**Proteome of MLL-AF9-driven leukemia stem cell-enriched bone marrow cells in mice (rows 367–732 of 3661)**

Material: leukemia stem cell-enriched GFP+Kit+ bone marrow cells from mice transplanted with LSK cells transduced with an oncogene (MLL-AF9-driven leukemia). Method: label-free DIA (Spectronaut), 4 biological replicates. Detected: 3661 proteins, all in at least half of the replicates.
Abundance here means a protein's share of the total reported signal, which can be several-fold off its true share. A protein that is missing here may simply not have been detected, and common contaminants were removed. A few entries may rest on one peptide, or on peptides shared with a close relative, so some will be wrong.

| symbol | name | abundance (%) | detected in |
| --- | --- | --- | --- |
| Rps12 | Small ribosomal subunit protein eS12 | 0.033 | 4/4 |
| Trim28 | Transcription intermediary factor 1-beta | 0.033 | 4/4 |
| Gsto1 | Glutathione S-transferase omega-1 | 0.033 | 4/4 |
| Apex1 | DNA repair nuclease/redox regulator APEX1 | 0.033 | 4/4 |
| Usp4 | Ubiquitin carboxyl-terminal hydrolase 4 | 0.033 | 4/4 |
| Pabpc1 | Polyadenylate-binding protein 1 | 0.033 | 4/4 |
| Pdcd10 | Programmed cell death protein 10 | 0.033 | 4/4 |
| Adss2 | Adenylosuccinate synthetase isozyme 2 | 0.032 | 4/4 |
| Arhgdia | Rho GDP-dissociation inhibitor 1 | 0.032 | 4/4 |
| Ddost | Dolichyl-diphosphooligosaccharide--protein glycosyltransferase 48 kDa subunit | 0.032 | 4/4 |
| Prdx2 | Peroxiredoxin-2 | 0.032 | 4/4 |
| Arcn1 | Coatomer subunit delta | 0.032 | 4/4 |
| Srsf6 | Serine/arginine-rich splicing factor 6 | 0.032 | 4/4 |
| Ak2 | Adenylate kinase 2, mitochondrial | 0.032 | 4/4 |
| Vav1 | Proto-oncogene vav | 0.032 | 4/4 |
| Erp44 | Endoplasmic reticulum resident protein 44 | 0.032 | 4/4 |
| Anxa1 | Annexin A1 | 0.032 | 4/4 |
| Vamp8 | Vesicle-associated membrane protein 8 | 0.032 | 4/4 |
| Card9 | Caspase recruitment domain-containing protein 9 | 0.032 | 4/4 |
| Atp5pd | ATP synthase peripheral stalk subunit d, mitochondrial | 0.031 | 4/4 |
| Rpl21 | Large ribosomal subunit protein eL21 | 0.031 | 4/4 |
| Cs | Citrate synthase, mitochondrial | 0.031 | 4/4 |
| Rnpep | Aminopeptidase B | 0.031 | 4/4 |
| Sel1l2 | Protein sel-1 homolog 2 | 0.031 | 4/4 |
| Snrpd3 | Small nuclear ribonucleoprotein Sm D3 | 0.031 | 4/4 |
| Etfb | Electron transfer flavoprotein subunit beta | 0.031 | 4/4 |
| Paics | Bifunctional phosphoribosylaminoimidazole carboxylase/phosphoribosylaminoimidazole succinocarboxamide synthetase | 0.031 | 4/4 |
| Psmb7 | Proteasome subunit beta type-7 | 0.031 | 4/4 |
| Rpl36a | Large ribosomal subunit protein eL42 | 0.03 | 4/4 |
| Ddx21 | Nucleolar RNA helicase 2 | 0.03 | 4/4 |
| Hadha | Trifunctional enzyme subunit alpha, mitochondrial | 0.03 | 4/4 |
| Ezr | Ezrin | 0.03 | 4/4 |
| Eif3l | Eukaryotic translation initiation factor 3 subunit L | 0.03 | 4/4 |
| Impdh2 | Inosine-5'-monophosphate dehydrogenase 2 | 0.03 | 4/4 |
| Copa | Coatomer subunit alpha | 0.03 | 4/4 |
| Cct2 | T-complex protein 1 subunit beta | 0.03 | 4/4 |
| Dars1 | Aspartate--tRNA ligase, cytoplasmic | 0.03 | 4/4 |
| Cct3 | T-complex protein 1 subunit gamma | 0.03 | 4/4 |
| Fcer1g | High affinity immunoglobulin epsilon receptor subunit gamma | 0.03 | 4/4 |
| Psma2 | Proteasome subunit alpha type-2 | 0.03 | 4/4 |
| Actn4 | Alpha-actinin-4 | 0.03 | 4/4 |
| Ptpa | Serine/threonine-protein phosphatase 2A activator | 0.03 | 4/4 |
| Eif2s2 | Eukaryotic translation initiation factor 2 subunit 2 | 0.03 | 4/4 |
| Cyrib | CYFIP-related Rac1 interactor B | 0.03 | 4/4 |
| Elavl1 | ELAV-like protein 1 | 0.03 | 4/4 |
| Mapk1 | Mitogen-activated protein kinase 1 | 0.03 | 4/4 |
| Wipf1 | WAS/WASL-interacting protein family member 1 | 0.029 | 4/4 |
| Atp1a1 | Sodium/potassium-transporting ATPase subunit alpha-1 | 0.029 | 4/4 |
| Plin3 | Perilipin-3 | 0.029 | 4/4 |
| Plec | Plectin | 0.029 | 4/4 |
| Anxa11 | Annexin A11 | 0.029 | 4/4 |
| Ssr1 | Translocon-associated protein subunit alpha | 0.029 | 4/4 |
| Stat1 | Signal transducer and activator of transcription 1 | 0.029 | 4/4 |
| Dnm2 | Dynamin-2 | 0.029 | 4/4 |
| Ppp2r1a | Serine/threonine-protein phosphatase 2A 65 kDa regulatory subunit A alpha isoform | 0.029 | 4/4 |
| Tecr | Very-long-chain enoyl-CoA reductase | 0.029 | 4/4 |
| Caprin1 | Caprin-1 | 0.029 | 4/4 |
| Smarca5 | SWI/SNF-related matrix-associated actin-dependent regulator of chromatin subfamily A member 5 | 0.029 | 4/4 |
| Arpc2 | Actin-related protein 2/3 complex subunit 2 | 0.029 | 4/4 |
| Atp2a3 | Sarcoplasmic/endoplasmic reticulum calcium ATPase 3 | 0.029 | 4/4 |
| Fen1 | Flap endonuclease 1 | 0.028 | 4/4 |
| Asf1a/Asf1b | Histone chaperone ASF1A | 0.028 | 4/4 |
| Cct8 | T-complex protein 1 subunit theta | 0.028 | 4/4 |
| Sumo3 | Small ubiquitin-related modifier 3 | 0.028 | 4/4 |
| Atp6v0d1 | V-type proton ATPase subunit d 1 | 0.028 | 4/4 |
| Nherf1 | Na(+)/H(+) exchange regulatory cofactor NHE-RF1 | 0.028 | 4/4 |
| Phb2 | Prohibitin-2 | 0.028 | 4/4 |
| Myh11 | Myosin-11 | 0.028 | 4/4 |
| Prkcsh | Glucosidase 2 subunit beta | 0.028 | 4/4 |
| Pnkp | Bifunctional polynucleotide phosphatase/kinase | 0.028 | 4/4 |
| Nme2 | Nucleoside diphosphate kinase B | 0.028 | 4/4 |
| Eef1b | Elongation factor 1-beta | 0.028 | 4/4 |
| Cyc1 | Cytochrome c1, heme protein, mitochondrial | 0.028 | 4/4 |
| Cox4i1 | Cytochrome c oxidase subunit 4 isoform 1, mitochondrial | 0.028 | 4/4 |
| Rpl4 | Large ribosomal subunit protein uL4 | 0.027 | 4/4 |
| Atp2a2 | Sarcoplasmic/endoplasmic reticulum calcium ATPase 2 | 0.027 | 4/4 |
| Sptan1 | Spectrin alpha chain, non-erythrocytic 1 | 0.027 | 4/4 |
| Psme2 | Proteasome activator complex subunit 2 | 0.027 | 4/4 |
| Cycs | Cytochrome c, somatic | 0.027 | 4/4 |
| Nmt1 | Glycylpeptide N-tetradecanoyltransferase 1 | 0.027 | 4/4 |
| Dbnl | Drebrin-like protein | 0.027 | 4/4 |
| Nono | Non-POU domain-containing octamer-binding protein | 0.027 | 4/4 |
| Nasp | Nuclear autoantigenic sperm protein | 0.027 | 4/4 |
| Atp1a2 | Sodium/potassium-transporting ATPase subunit alpha-2 | 0.027 | 4/4 |
| Mtor | Serine/threonine-protein kinase mTOR | 0.027 | 4/4 |
| Ssb | Lupus La protein homolog | 0.027 | 4/4 |
| Psmb6 | Proteasome subunit beta type-6 | 0.027 | 4/4 |
| Ostf1 | Osteoclast-stimulating factor 1 | 0.027 | 4/4 |
| Bub3 | Mitotic checkpoint protein BUB3 | 0.027 | 4/4 |
| Rps6ka1 | Ribosomal protein S6 kinase alpha-1 | 0.027 | 4/4 |
| Hspa4 | Heat shock 70 kDa protein 4 | 0.027 | 4/4 |
| Ola1 | Obg-like ATPase 1 | 0.027 | 4/4 |
| Mlec | Malectin | 0.027 | 4/4 |
| B4galnt1 | Beta-1,4 N-acetylgalactosaminyltransferase 1 | 0.027 | 4/4 |
| Rplp1 | Large ribosomal subunit protein P1 | 0.027 | 4/4 |
| Myh4 | Myosin-4 | 0.026 | 4/4 |
| Fau | Ubiquitin-like FUBI-ribosomal protein eS30 fusion protein | 0.026 | 4/4 |
| Rpia | Ribose-5-phosphate isomerase | 0.026 | 4/4 |
| Psme3ip1 | PSME3-interacting protein | 0.026 | 4/4 |
| Canx | Calnexin | 0.026 | 4/4 |
| Klhl22 | Kelch-like protein 22 | 0.026 | 4/4 |
| Khnyn | Protein KHNYN | 0.026 | 4/4 |
| Atp5me | ATP synthase F(0) complex subunit e, mitochondrial | 0.025 | 4/4 |
| Mapk3 | Mitogen-activated protein kinase 3 | 0.025 | 4/4 |
| Itih1 | Inter-alpha-trypsin inhibitor heavy chain H1 | 0.025 | 4/4 |
| Eea1 | Early endosome antigen 1 | 0.025 | 4/4 |
| Uqcrc1 | Cytochrome b-c1 complex subunit 1, mitochondrial | 0.025 | 4/4 |
| Pebp1 | Phosphatidylethanolamine-binding protein 1 | 0.025 | 4/4 |
| Gsdmd | Gasdermin-D | 0.025 | 4/4 |
| Ykt6 | Synaptobrevin homolog YKT6 | 0.025 | 4/4 |
| Pdhx | Pyruvate dehydrogenase protein X component, mitochondrial | 0.025 | 4/4 |
| Plekhd1 | Pleckstrin homology domain-containing family D member 1 | 0.025 | 4/4 |
| Ruvbl2 | RuvB-like 2 | 0.025 | 4/4 |
| Tubb4a | Tubulin beta-4A chain | 0.025 | 3/4 |
| Dek | Protein DEK | 0.025 | 4/4 |
| Phb1 | Prohibitin 1 | 0.025 | 4/4 |
| Nucb1 | Nucleobindin-1 | 0.025 | 4/4 |
| Pnp | Purine nucleoside phosphorylase | 0.025 | 4/4 |
| Cox5b | Cytochrome c oxidase subunit 5B, mitochondrial | 0.025 | 4/4 |
| Api5 | Apoptosis inhibitor 5 | 0.025 | 4/4 |
| Cks2 | Cyclin-dependent kinases regulatory subunit 2 | 0.025 | 3/4 |
| Cpsf6 | Cleavage and polyadenylation specificity factor subunit 6 | 0.025 | 4/4 |
| Isyna1 | Inositol-3-phosphate synthase 1 | 0.025 | 4/4 |
| Eif3i | Eukaryotic translation initiation factor 3 subunit I | 0.025 | 4/4 |
| Eif4h | Eukaryotic translation initiation factor 4H | 0.025 | 4/4 |
| Rpl9 | Large ribosomal subunit protein uL6 | 0.024 | 4/4 |
| Eif3a | Eukaryotic translation initiation factor 3 subunit A | 0.024 | 4/4 |
| Ddx39a | ATP-dependent RNA helicase DDX39A | 0.024 | 4/4 |
| Coro7 | Coronin-7 | 0.024 | 4/4 |
| Rab5b | Ras-related protein Rab-5B | 0.024 | 4/4 |
| Fdps | Farnesyl pyrophosphate synthase | 0.024 | 4/4 |
| Ruvbl1 | RuvB-like 1 | 0.024 | 4/4 |
| Snrnp70 | U1 small nuclear ribonucleoprotein 70 kDa | 0.024 | 4/4 |
| Lmnb2 | Lamin-B2 | 0.024 | 4/4 |
| Xpnpep1 | Xaa-Pro aminopeptidase 1 | 0.024 | 4/4 |
| Cactin | Splicing factor Cactin | 0.024 | 4/4 |
| Eif3e | Eukaryotic translation initiation factor 3 subunit E | 0.024 | 4/4 |
| Pgls | 6-phosphogluconolactonase | 0.024 | 4/4 |
| Grk2 | Beta-adrenergic receptor kinase 1 | 0.024 | 4/4 |
| Sub1 | Activated RNA polymerase II transcriptional coactivator p15 | 0.024 | 4/4 |
| Cd63 | CD63 antigen | 0.024 | 4/4 |
| Ckap4 | Cytoskeleton-associated protein 4 | 0.024 | 4/4 |
| Clint1 | Clathrin interactor 1 | 0.023 | 4/4 |
| Sf3b1 | Splicing factor 3B subunit 1 | 0.023 | 4/4 |
| Hadhb | Trifunctional enzyme subunit beta, mitochondrial | 0.023 | 4/4 |
| Ide | Insulin-degrading enzyme | 0.023 | 4/4 |
| Dhx15 | ATP-dependent RNA helicase DHX15 | 0.023 | 4/4 |
| Lig1 | DNA ligase 1 | 0.023 | 4/4 |
| Stk26 | Serine/threonine-protein kinase 26 | 0.023 | 4/4 |
| Atxn2l | Ataxin-2-like protein | 0.023 | 4/4 |
| Dnah3 | Dynein axonemal heavy chain 3 | 0.023 | 4/4 |
| Ptbp1 | Polypyrimidine tract-binding protein 1 | 0.023 | 4/4 |
| Ncf4 | Neutrophil cytosol factor 4 | 0.023 | 4/4 |
| Eif3j1/Eif3j2 | Eukaryotic translation initiation factor 3 subunit J-A | 0.023 | 4/4 |
| Rnaset2 | Ribonuclease T2 | 0.023 | 4/4 |
| Naca | Nascent polypeptide-associated complex subunit alpha, muscle-specific form | 0.023 | 4/4 |
| Cd177 | CD177 antigen | 0.023 | 4/4 |
| Spn | Leukosialin | 0.023 | 4/4 |
| Hprt1 | Hypoxanthine-guanine phosphoribosyltransferase | 0.023 | 4/4 |
| Rpn2 | Dolichyl-diphosphooligosaccharide--protein glycosyltransferase subunit 2 | 0.023 | 4/4 |
| Tmed9 | Transmembrane emp24 domain-containing protein 9 | 0.023 | 4/4 |
| Atox1 | Copper transport protein ATOX1 | 0.023 | 4/4 |
| Irf2bp2 | Interferon regulatory factor 2-binding protein 2 | 0.023 | 4/4 |
| Glud1 | Glutamate dehydrogenase 1, mitochondrial | 0.023 | 4/4 |
| Ptges3 | Prostaglandin E synthase 3 | 0.023 | 4/4 |
| Prpf8 | Pre-mRNA-processing-splicing factor 8 | 0.023 | 4/4 |
| Idh2 | Isocitrate dehydrogenase [NADP], mitochondrial | 0.023 | 4/4 |
| Hspd1 | 60 kDa heat shock protein, mitochondrial | 0.023 | 4/4 |
| Psmb10 | Proteasome subunit beta type-10 | 0.023 | 4/4 |
| Atp5po | ATP synthase peripheral stalk subunit OSCP, mitochondrial | 0.023 | 4/4 |
| Tf | Serotransferrin | 0.023 | 4/4 |
| Psmb8 | Proteasome subunit beta type-8 | 0.023 | 4/4 |
| Bzw1 | eIF5-mimic protein 2 | 0.023 | 4/4 |
| Copg2 | Coatomer subunit gamma-2 | 0.023 | 4/4 |
| Uba2 | SUMO-activating enzyme subunit 2 | 0.023 | 4/4 |
| Arsb | Arylsulfatase B | 0.022 | 4/4 |
| Capn1 | Calpain-1 catalytic subunit | 0.022 | 4/4 |
| Rab27a | Ras-related protein Rab-27A | 0.022 | 4/4 |
| Cox5a | Cytochrome c oxidase subunit 5A, mitochondrial | 0.022 | 4/4 |
| Ahcy | Adenosylhomocysteinase | 0.022 | 4/4 |
| Pdia4 | Protein disulfide-isomerase A4 | 0.022 | 4/4 |
| Ddb1 | DNA damage-binding protein 1 | 0.022 | 4/4 |
| S100a8 | Protein S100-A8 | 0.022 | 4/4 |
| Eno3 | Beta-enolase | 0.022 | 4/4 |
| H2ax | Histone H2AX | 0.022 | 4/4 |
| Cep170 | Centrosomal protein of 170 kDa | 0.022 | 4/4 |
| Tbca | Tubulin-specific chaperone A | 0.022 | 4/4 |
| Lamp1 | Lysosome-associated membrane glycoprotein 1 | 0.022 | 4/4 |
| Rab1b | Ras-related protein Rab-1B | 0.022 | 4/4 |
| Cct7 | T-complex protein 1 subunit eta | 0.022 | 4/4 |
| Atf1 | Cyclic AMP-dependent transcription factor ATF-1 | 0.022 | 4/4 |
| Camp | Cathelicidin antimicrobial peptide | 0.022 | 4/4 |
| Psma6 | Proteasome subunit alpha type-6 | 0.022 | 4/4 |
| Acin1 | Apoptotic chromatin condensation inducer in the nucleus | 0.022 | 4/4 |
| Ddah1 | N(G),N(G)-dimethylarginine dimethylaminohydrolase 1 | 0.021 | 4/4 |
| Cct6a | T-complex protein 1 subunit zeta | 0.021 | 4/4 |
| Rp2 | Protein XRP2 | 0.021 | 4/4 |
| Lgals1 | Galectin-1 | 0.021 | 4/4 |
| Snrpa1 | U2 small nuclear ribonucleoprotein A' | 0.021 | 4/4 |
| Arglu1 | Arginine and glutamate-rich protein 1 | 0.021 | 4/4 |
| Psmb4 | Proteasome subunit beta type-4 | 0.021 | 4/4 |
| Ogdh | 2-oxoglutarate dehydrogenase complex component E1 | 0.021 | 4/4 |
| Rdx | Radixin | 0.021 | 4/4 |
| Vps35 | Vacuolar protein sorting-associated protein 35 | 0.021 | 4/4 |
| Tcp1 | T-complex protein 1 subunit alpha | 0.021 | 4/4 |
| Prpf19 | Pre-mRNA-processing factor 19 | 0.021 | 4/4 |
| Tma7 | Translation machinery-associated protein 7 | 0.021 | 4/4 |
| Psmc2 | 26S proteasome regulatory subunit 7 | 0.021 | 4/4 |
| Prdx1 | Peroxiredoxin-1 | 0.021 | 4/4 |
| Ppp1cb | Serine/threonine-protein phosphatase PP1-beta catalytic subunit | 0.021 | 4/4 |
| Ugp2 | UTP--glucose-1-phosphate uridylyltransferase | 0.021 | 4/4 |
| Eprs1 | Bifunctional glutamate/proline--tRNA ligase | 0.021 | 4/4 |
| Cndp2 | Cytosolic non-specific dipeptidase | 0.021 | 4/4 |
| Rps26 | Small ribosomal subunit protein eS26 | 0.021 | 4/4 |
| U2surp | U2 snRNP-associated SURP motif-containing protein | 0.021 | 4/4 |
| Hexb | Beta-hexosaminidase subunit beta | 0.021 | 4/4 |
| Fkbp2 | Peptidyl-prolyl cis-trans isomerase FKBP2 | 0.021 | 4/4 |
| Sfxn1 | Sideroflexin-1 | 0.021 | 4/4 |
| Isoc1 | Isochorismatase domain-containing protein 1 | 0.021 | 4/4 |
| Aldh3b1 | Aldehyde dehydrogenase family 3 member B1 | 0.021 | 4/4 |
| Hyou1 | Hypoxia up-regulated protein 1 | 0.021 | 4/4 |
| Usp5 | Ubiquitin carboxyl-terminal hydrolase 5 | 0.021 | 4/4 |
| Pcyt1a | Choline-phosphate cytidylyltransferase A | 0.021 | 4/4 |
| Mtarc2 | Mitochondrial amidoxime reducing component 2 | 0.021 | 4/4 |
| Rtn3 | Reticulon-3 | 0.021 | 4/4 |
| Nsfl1c | NSFL1 cofactor p47 | 0.021 | 4/4 |
| Sec61b | Protein transport protein Sec61 subunit beta | 0.02 | 4/4 |
| Nap1l4 | Nucleosome assembly protein 1-like 4 | 0.02 | 4/4 |
| Eif2a | Eukaryotic translation initiation factor 2A | 0.02 | 4/4 |
| Supt16h | FACT complex subunit SPT16 | 0.02 | 4/4 |
| Fkbp4 | Peptidyl-prolyl cis-trans isomerase FKBP4 | 0.02 | 4/4 |
| Luc7l2 | Putative RNA-binding protein Luc7-like 2 | 0.02 | 4/4 |
| Scp2 | Sterol carrier protein 2 | 0.02 | 4/4 |
| Gemin5 | Gem-associated protein 5 | 0.02 | 4/4 |
| Selenbp1 | Methanethiol oxidase | 0.02 | 4/4 |
| Top2a | DNA topoisomerase 2-alpha | 0.02 | 4/4 |
| Matr3 | Matrin-3 | 0.02 | 4/4 |
| Psmb1 | Proteasome subunit beta type-1 | 0.02 | 4/4 |
| Gart | Trifunctional purine biosynthetic protein adenosine-3 | 0.02 | 4/4 |
| Mtco2 | Cytochrome c oxidase subunit 2 | 0.02 | 4/4 |
| Hdgf | Hepatoma-derived growth factor | 0.02 | 4/4 |
| B2m | Beta-2-microglobulin | 0.02 | 4/4 |
| Abcb1b | ATP-dependent translocase ABCB1 | 0.02 | 4/4 |
| S100a10 | Protein S100-A10 | 0.02 | 4/4 |
| Aldh16a1 | Aldehyde dehydrogenase family 16 member A1 | 0.02 | 4/4 |
| Arf3/Arf1 | ADP-ribosylation factor 3 | 0.02 | 4/4 |
| Pfas | Phosphoribosylformylglycinamidine synthase | 0.02 | 4/4 |
| Iqgap1 | Ras GTPase-activating-like protein IQGAP1 | 0.02 | 4/4 |
| Hpcal1 | Hippocalcin-like protein 1 | 0.02 | 4/4 |
| Ndufb11 | NADH dehydrogenase [ubiquinone] 1 beta subcomplex subunit 11, mitochondrial | 0.02 | 4/4 |
| Rbp3 | Retinol-binding protein 3 | 0.02 | 3/4 |
| Lrrc59 | Leucine-rich repeat-containing protein 59 | 0.019 | 4/4 |
| Setd5 | Histone-lysine N-methyltransferase SETD5 | 0.019 | 4/4 |
| Adpgk | ADP-dependent glucokinase | 0.019 | 4/4 |
| Ppp1ca | Serine/threonine-protein phosphatase PP1-alpha catalytic subunit | 0.019 | 4/4 |
| Mthfd1l | Monofunctional C1-tetrahydrofolate synthase, mitochondrial | 0.019 | 4/4 |
| Mapre2 | Microtubule-associated protein RP/EB family member 2 | 0.019 | 4/4 |
| G3bp1 | Ras GTPase-activating protein-binding protein 1 | 0.019 | 4/4 |
| Eif3h | Eukaryotic translation initiation factor 3 subunit H | 0.019 | 4/4 |
| Fbl | rRNA 2'-O-methyltransferase fibrillarin | 0.019 | 4/4 |
| Rab8b | Ras-related protein Rab-8B | 0.019 | 4/4 |
| Cnn2 | Calponin-2 | 0.019 | 4/4 |
| Smarcc2 | SWI/SNF complex subunit SMARCC2 | 0.019 | 4/4 |
| Tars1 | Threonine--tRNA ligase 1, cytoplasmic | 0.019 | 4/4 |
| Dnmt1 | DNA (cytosine-5)-methyltransferase 1 | 0.019 | 4/4 |
| Lgals9 | Galectin-9 | 0.019 | 4/4 |
| Mthfd1 | C-1-tetrahydrofolate synthase, cytoplasmic | 0.019 | 4/4 |
| Mybbp1a | Myb-binding protein 1A | 0.019 | 4/4 |
| Hcfc1 | Host cell factor 1 | 0.019 | 4/4 |
| Idh3a | Isocitrate dehydrogenase [NAD] subunit alpha, mitochondrial | 0.019 | 4/4 |
| Pcnp | PEST proteolytic signal-containing nuclear protein | 0.019 | 4/4 |
| Rnh1 | Ribonuclease inhibitor | 0.019 | 4/4 |
| Hnrnpul1 | Heterogeneous nuclear ribonucleoprotein U-like protein 1 | 0.019 | 4/4 |
| Arhgef6 | Rho guanine nucleotide exchange factor 6 | 0.019 | 4/4 |
| Ptprc | Receptor-type tyrosine-protein phosphatase C | 0.019 | 4/4 |
| Vapa | Vesicle-associated membrane protein-associated protein A | 0.019 | 4/4 |
| Kpnb1 | Importin subunit beta-1 | 0.019 | 4/4 |
| Tnpo1 | Transportin-1 | 0.019 | 4/4 |
| Rbm14 | RNA-binding protein 14 | 0.019 | 4/4 |
| Rab5a | Ras-related protein Rab-5A | 0.019 | 4/4 |
| Fbxw11 | F-box/WD repeat-containing protein 11 | 0.019 | 4/4 |
| Adrm1 | Proteasomal ubiquitin receptor ADRM1 | 0.019 | 4/4 |
| Vrk1 | Serine/threonine-protein kinase VRK1 | 0.018 | 4/4 |
| Man1a1 | Mannosyl-oligosaccharide 1,2-alpha-mannosidase IA | 0.018 | 2/4 |
| Mta2 | Metastasis-associated protein MTA2 | 0.018 | 4/4 |
| Septin9 | Septin-9 | 0.018 | 4/4 |
| Pgm1 | Phosphoglucomutase-1 | 0.018 | 4/4 |
| Nucks1 | Nuclear ubiquitous casein and cyclin-dependent kinase substrate 1 | 0.018 | 4/4 |
| Dazap1 | DAZ-associated protein 1 | 0.018 | 4/4 |
| Hsd17b12 | Very-long-chain 3-oxoacyl-CoA reductase | 0.018 | 4/4 |
| Usp14 | Ubiquitin carboxyl-terminal hydrolase 14 | 0.018 | 4/4 |
| Ppp2ca | Serine/threonine-protein phosphatase 2A catalytic subunit alpha isoform | 0.018 | 4/4 |
| Hmgcl | Hydroxymethylglutaryl-CoA lyase, mitochondrial | 0.018 | 4/4 |
| Actr1b | Beta-centractin | 0.018 | 4/4 |
| S100a13 | Protein S100-A13 | 0.018 | 4/4 |
| Cyfip1 | Cytoplasmic FMR1-interacting protein 1 | 0.018 | 4/4 |
| Ahsa1 | Activator of 90 kDa heat shock protein ATPase homolog 1 | 0.018 | 4/4 |
| Pxn | Paxillin | 0.018 | 4/4 |
| Tra2b | Transformer-2 protein homolog beta | 0.018 | 4/4 |
| Cbx3 | Chromobox protein homolog 3 | 0.018 | 4/4 |
| Fmnl1 | Formin-like protein 1 | 0.018 | 4/4 |
| Ap2m1 | AP-2 complex subunit mu | 0.018 | 4/4 |
| Sf1 | Splicing factor 1 | 0.018 | 4/4 |
| Rhoa | Transforming protein RhoA | 0.018 | 4/4 |
| Myl1 | Myosin light chain 1/3, skeletal muscle isoform | 0.018 | 4/4 |
| Top1 | DNA topoisomerase 1 | 0.018 | 4/4 |
| Hsdl2 | Hydroxysteroid dehydrogenase-like protein 2 | 0.018 | 4/4 |
| Echs1 | Enoyl-CoA hydratase, mitochondrial | 0.018 | 4/4 |
| Gpd1l | Glycerol-3-phosphate dehydrogenase 1-like protein | 0.018 | 4/4 |
| Glod4 | Glyoxalase domain-containing protein 4 | 0.018 | 4/4 |
| Luc7l3 | Luc7-like protein 3 | 0.018 | 4/4 |
| Rbm8a | RNA-binding protein 8A | 0.018 | 4/4 |
| Gtf2i | General transcription factor II-I | 0.018 | 4/4 |
| Uap1l1 | UDP-N-acetylhexosamine pyrophosphorylase-like protein 1 | 0.018 | 4/4 |
| Cdc37 | Hsp90 co-chaperone Cdc37 | 0.018 | 4/4 |
| Dad1 | Dolichyl-diphosphooligosaccharide--protein glycosyltransferase subunit DAD1 | 0.018 | 4/4 |
| G3bp2 | Ras GTPase-activating protein-binding protein 2 | 0.017 | 4/4 |
| Pepd | Xaa-Pro dipeptidase | 0.017 | 4/4 |
| U2af1 | Splicing factor U2AF 35 kDa subunit | 0.017 | 4/4 |
| Hk1 | Hexokinase-1 | 0.017 | 4/4 |
| Ctsb | Cathepsin B | 0.017 | 4/4 |
| Psap | Prosaposin | 0.017 | 4/4 |
| Rps10 | Small ribosomal subunit protein eS10 | 0.017 | 4/4 |
| Sf3b6 | Splicing factor 3B subunit 6 | 0.017 | 4/4 |
| Vasp | Vasodilator-stimulated phosphoprotein | 0.017 | 4/4 |
| Hp | Haptoglobin | 0.017 | 4/4 |
| Hspa1b/Hspa1a | Heat shock 70 kDa protein 1B | 0.017 | 4/4 |
| Eif3c | Eukaryotic translation initiation factor 3 subunit C | 0.017 | 4/4 |
| Snrpb/Snrpn | Small nuclear ribonucleoprotein-associated protein B | 0.017 | 4/4 |
| Ppp1r12a | Protein phosphatase 1 regulatory subunit 12A | 0.017 | 4/4 |
| Septin7 | Septin-7 | 0.017 | 4/4 |
| Smc3 | Structural maintenance of chromosomes protein 3 | 0.017 | 4/4 |
| Ap3s1 | AP-3 complex subunit sigma-1 | 0.017 | 4/4 |
| Itgam | Integrin alpha-M | 0.017 | 4/4 |
| Blmh | Bleomycin hydrolase | 0.017 | 4/4 |
| Anxa6 | Annexin A6 | 0.017 | 4/4 |
| Vat1 | Synaptic vesicle membrane protein VAT-1 homolog | 0.017 | 4/4 |
| Git2 | ARF GTPase-activating protein GIT2 | 0.017 | 4/4 |
| Ikzf1 | DNA-binding protein Ikaros | 0.017 | 4/4 |
| Ccar1 | Cell division cycle and apoptosis regulator protein 1 | 0.016 | 4/4 |
| Snrpd2 | Small nuclear ribonucleoprotein Sm D2 | 0.016 | 4/4 |
| Ube2m | NEDD8-conjugating enzyme Ubc12 | 0.016 | 4/4 |
| Ddx39b | Spliceosome RNA helicase Ddx39b | 0.016 | 4/4 |
| Esd | S-formylglutathione hydrolase | 0.016 | 4/4 |
| Rrbp1 | Ribosome-binding protein 1 | 0.016 | 4/4 |
| Arhgef2 | Rho guanine nucleotide exchange factor 2 | 0.016 | 4/4 |
| Snx12 | Sorting nexin-12 | 0.016 | 4/4 |
| Cmc2 | COX assembly mitochondrial protein 2 homolog | 0.016 | 4/4 |
| Rtcb | RNA-splicing ligase RtcB homolog | 0.016 | 4/4 |
| Srp54 | Signal recognition particle subunit SRP54 | 0.016 | 4/4 |
| Anp32e | Acidic leucine-rich nuclear phosphoprotein 32 family member E | 0.016 | 4/4 |
| Arhgap45 | Rho GTPase-activating protein 45 | 0.016 | 4/4 |
| Eif3g | Eukaryotic translation initiation factor 3 subunit G | 0.016 | 4/4 |
| Fis1 | Mitochondrial fission 1 protein | 0.016 | 4/4 |
| Pdcd6ip | Programmed cell death 6-interacting protein | 0.016 | 4/4 |
| Mical1 | [F-actin]-monooxygenase MICAL1 | 0.016 | 4/4 |
| Dock2 | Dedicator of cytokinesis protein 2 | 0.016 | 4/4 |
| Txnl1 | Thioredoxin-like protein 1 | 0.016 | 4/4 |
| Plp2 | Proteolipid protein 2 | 0.016 | 4/4 |
| Baz1b | Tyrosine-protein kinase BAZ1B | 0.016 | 4/4 |
| Rcsd1 | CapZ-interacting protein | 0.016 | 4/4 |
| Apbb1ip | Amyloid beta A4 precursor protein-binding family B member 1-interacting protein | 0.016 | 4/4 |
| Atp5f1c | ATP synthase F(1) complex subunit gamma, mitochondrial | 0.016 | 4/4 |
| Plekho2 | Pleckstrin homology domain-containing family O member 2 | 0.016 | 4/4 |
| Yy1 | Transcriptional repressor protein YY1 | 0.016 | 4/4 |
| Calu | Calumenin | 0.016 | 4/4 |